thrA – Bifunctional aspartokinase/homoserine dehydrogenase in Citrobacter rodentium

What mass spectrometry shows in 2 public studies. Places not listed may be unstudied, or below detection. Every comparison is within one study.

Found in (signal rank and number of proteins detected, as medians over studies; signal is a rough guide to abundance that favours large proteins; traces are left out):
colon epithelium (Mus musculus with Citrobacter rodentium)  no. 4100 of 6300 (1 study)

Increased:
wild-type C. rodentium-attached cells (6 dpi) vs uninfected — EpCAM+ colonic epithelial cells sorted from distal colon of C57BL/6 mice — 27-fold (n=3)
CRM12 C. rodentium-attached cells (6 dpi) vs uninfected — EpCAM+ colonic epithelial cells sorted from distal colon of C57BL/6 mice — 9.7-fold (n=3)
C. rodentium-attached vs non-attached cells, wild-type infection at 6 dpi — EpCAM+ colonic epithelial cells sorted from distal colon of C57BL/6 mice — 13-fold (n=3)
C. rodentium-attached vs non-attached cells, CRM12 infection at 6 dpi — EpCAM+ colonic epithelial cells sorted from distal colon of C57BL/6 mice — 4.8-fold (n=3)